LOC100817317, RRM domain-containing protein, Glycine max

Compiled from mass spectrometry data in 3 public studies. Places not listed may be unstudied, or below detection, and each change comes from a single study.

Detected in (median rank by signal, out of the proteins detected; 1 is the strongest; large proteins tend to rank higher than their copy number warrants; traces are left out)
• leaf  rank 640 of 7200 (1 study)
• seed  rank 970 of 3500 (1 study)
• alternative protein food  rank 2200 of 4300 (1 study)